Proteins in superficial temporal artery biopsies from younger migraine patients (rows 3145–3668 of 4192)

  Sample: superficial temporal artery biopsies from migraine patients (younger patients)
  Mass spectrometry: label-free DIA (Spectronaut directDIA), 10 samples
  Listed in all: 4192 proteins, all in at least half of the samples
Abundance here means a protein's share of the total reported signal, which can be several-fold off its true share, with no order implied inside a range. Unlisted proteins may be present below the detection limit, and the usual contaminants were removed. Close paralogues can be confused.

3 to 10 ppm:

  A0A0A0MRV4 Prostamide/prostaglandin F synthase
  A0A0A0MTG1 Valine--tRNA ligase
  A0A1W2PNH8 GPI ethanolamine phosphate transferase 1
  A0A1W2PPG1 Golgi SNAP receptor complex member 2
  A0A494BZW8 Long-chain-fatty-acid--CoA ligase
  A0A804HHU1 alpha-1,2-Mannosidase
  A0A804HHW7 Tubulin-specific chaperone D
  A0A8I5KR05 Myotubularin-related protein 5
  ABCA2
  ABCE1
  ABCF1
  ABHD17B
  ACACA
  ACAD10
  ACOX3
  ACTL6A
  ACTN3
  ACVR1
  ADAM15
  ADAMTS1
  ADAMTS4
  ADCK1
  ADCY5
  ADGRF5
  ADI1
  ADSS1
  AGFG1
  AIG1
  AIMP1
  ALDH1A3
  ALG2
  ALKAL2
  AMACR
  AMPD3
  ANG
  ANKRD13A
  ANOS1
  APH1A
  APOL2
  APPL2
  ARAP1
  ARF5
  ARHGAP18
  ARHGAP4
  ARHGAP6
  ARHGEF10L
  ARMCX3
  ARVCF
  ASAP1
  ASCC3
  ASPA
  ATE1
  ATP11A
  ATP11B
  ATP2B1
  ATP6V1C1
  ATP7A
  ATRN
  B3GAT3
  B4GALT1
  BAG5
  BCL2L13
  BIN2
  BLTP1
  BRCC3
  BTN3A1
  BZW2
  C1GALT1
  C1orf198
  C1QTNF2
  C2CD2L
  C8G
  CACNG1
  CAMK2A
  CAND2
  CAPS
  CCDC22
  CCDC51
  CD209
  CD38
  CD93
  CDC42EP4
  CDK6
  CDNF
  CEACAM1
  CEND1
  CERS2
  CFAP410
  CGNL1
  CHRDL1
  CHUK
  CLASP1
  CLCN3
  CMAS
  CMPK2
  CMTM5
  CNST
  CNTN4
  COBLL1
  COMMD1
  COMMD9
  COPE
  COPS8
  COPZ1
  COQ10A
  COQ10B
  COQ7
  CORO2B
  COX11
  CPED1
  CRABP2
  CRLF3
  CRMP1
  CSNK1G3
  CTBP1
  CTSK
  CUL4A
  CUTA
  DDI2
  DEK
  DGKE
  DMPK
  DNAAF5
  DOCK10
  DPYD
  DPYSL5
  DRG2
  DTD1
  DUSP15
  ECHDC3
  ECPAS
  EFTUD2
  EIF1
  EIF1AY/EIF1AX
  EIF2B1
  EIF2B2
  EIF2B3
  EIF2B4
  EIF3G
  EIF4A2
  EIF4A3
  EIF4B
  EIF4H
  EIF5B
  EMILIN3
  ENTPD3
  ENTPD5
  EPHB2
  EPN2
  ERH
  ERLIN1
  EXOC4
  EXOC5
  EXOC8
  F3
  FAM185A
  FASTKD2
  FAT1
  FAT4
  FCN1
  FLAD1
  FRK
  FUBP1
  FXR1
  GAK
  GALNT1
  GAP43
  GET1-SH3BGR
  GFER
  GFPT1
  GGH
  GHDC
  GIMAP4
  GJC3
  GLCE
  GNPAT
  GNPTG
  GOLGA3
  GOLM2
  GOLT1B
  GPAM
  GPD1
  GPR89A/GPR89B
  GSK3B
  GSPT1
  GUCY1A2
  GZMK
  HAAO
  HACL1
  HAPLN3
  HDAC1/HDAC2
  HEPH
  HIGD2A
  HMBS
  HNMT
  HNRNPA1
  HNRNPH2
  HNRNPL
  HNRNPUL1
  HS1BP3
  HSD11B1
  HSPB7
  HTT
  HYAL2
  I3L2Y3 E3 ubiquitin-protein ligase RNF167
  ICAM2
  IDI1
  IFI16
  IFI35
  IFITM2
  IGHG4
  IGLV3-19
  INA
  ISCA2
  ITGAL
  ITIH3
  ITM2C
  ITPA
  ITPR3
  JAK1
  JAK2
  JUP
  KHSRP
  KIAA0319L
  KIAA1217
  KIF13A
  KLC4
  KLHL42
  L3HYPDH
  LACTB2
  LANCL2
  LGI2
  LGI3
  LIPE
  LONP2
  LRRC20
  LRRC47
  LRRFIP1
  LTBP1
  LTBP2
  LTBP3
  LY75
  MAGOH/MAGOHB
  MAN1A2
  MAP2K1
  MAP2K2
  MAP3K20
  MAP3K5
  MARCHF5
  MARS2
  MARVELD1
  MCUB
  MEAK7
  METRN
  MFAP2
  MFN2
  MGAM
  MGAT2
  MGME1
  MINDY1
  MINDY3
  MMP8
  MON2
  MPI
  MPL
  MRPL40
  MRPL52
  MRPL57
  MRPS11
  MRPS12
  MRPS18A
  MRPS24
  MRPS30
  MT-ATP8
  MTERF4
  MTFP1
  MTHFD1L
  MTIF3
  MTM1
  MTMR1
  MTMR9
  MTO1
  MTR
  MYBBP1A
  MYH7
  MYH8
  MYO5A
  MYOC
  MYOM3
  NAALAD2
  NAE1
  NASP
  NCK2
  NDST1
  NDUFAF6
  NEDD4L
  NF1
  NGFR
  NMI
  NPLOC4
  NPY
  NUDT16
  NUDT5
  NUDT6
  NUMA1
  NUP188
  NUP205
  OGFOD3
  OGFR
  OGFRL1
  ORC4
  OS9
  OSBPL9
  P2RX7
  PACS1
  PARL
  PCDH1
  PDE3A
  PDF
  PDS5B
  PDXK
  PDXP
  PEX14
  PFDN5
  PFKFB1
  PGAM2
  PGAP1
  PGAP4
  PGM3
  PHPT1
  PI16
  PIGG
  PIK3R4
  PIP4K2C
  PLCB3
  PLCG2
  PLD2
  PLIN1
  PLOD2
  PLXNA2
  POLR2A
  POLRMT
  PPIF
  PPM1B
  PPP1R12C
  PPP1R14A
  PPP1R9B
  PPP5C
  PPP6R3
  PREP
  PRKAA2
  PRKAB1
  PRKAR2B
  PRKRA
  PRODH
  PRPF19
  PRPF6
  PRSS23
  PRSS35
  PSMB10
  PTMA
  PTP4A2/PTP4A1
  PTPN9
  PTPRF
  PTPRU
  PTRHD1
  PTX3
  PUF60
  PURB
  PXN
  PYCARD
  PYURF
  QSOX2
  RAB1A
  RAB34
  RAB35
  RAB3GAP1
  RABGEF1
  RABGGTA
  RAI14
  RALGAPB
  RAP1GAP2
  RAP1GDS1
  RASL12
  RBBP7
  RBP4
  RBPJ
  RECQL
  RHOT2
  RNASEL
  RNF123
  RPL19
  RPL21
  RPL23A
  RPL31
  RPL32
  RPS6KA3
  RPS7
  RSAD1
  RTL8C
  RYR1
  SCAMP2
  SCAMP3
  SCFD1
  SCFD2
  SCO2
  SCRIB
  SDHAF1
  SELP
  SEPTIN5
  SERBP1
  SERPINI1
  SFXN5
  SH3D19
  SH3GLB1
  SH3GLB2
  SHC1
  SHMT1
  SIDT2
  SIGLEC1
  SIRPB1
  SLC25A15
  SLC25A52/SLC25A51
  SLC2A4
  SLC33A1
  SLC4A2
  SLC4A7
  SLIT2
  SMC1A
  SNRPD1
  SNRPF
  SNX8
  SORD
  SRM
  SRP14
  SRP54
  SRP72
  SRPRB
  SRSF5
  SSRP1
  STAM
  STARD7
  STAT5A
  STEAP3
  STK24
  STK38
  STX11
  STXBP5
  SUSD5
  SYDE1
  SYN1
  SYN2
  SYNE2
  SYNPO2
  SYPL2
  SYTL4
  TACC2
  TAOK1
  TAPBPL
  TBC1D4
  TEFM
  TES
  THBD
  THSD7A
  TMED3
  TMEM106B
  TMEM161A
  TMEM177
  TMEM223
  TMEM63B
  TMPO
  TMTC1
  TNFAIP8
  TNNI1
  TOP2B
  TPR
  TRADD
  TRAPPC9
  TRARG1
  TRIM26
  TRIM3
  TRIO
  TRIP6
  TRMT112
  TRMT5
  TRMT61B
  TRMU
  TTC19
  TTC38
  TTC39B
  TWNK
  UACA
  UBA3
  UBA5
  UBA6
  UBAC1
  UBE2K
  UBL4A
  UBQLN2
  UCHL5
  USP39
  USP47
  UXS1
  VGF
  VIT
  VNN1
  VPS11
  VPS13A
  VPS16
  VPS26B
  VPS35L
  VPS4A
  VPS4B
  VPS51
  VSNL1
  WASHC3
  WDFY1
  WDFY3
  WDR26
  YAP1
  YBX1
  YME1L1
  ZC3HAV1
  ZZEF1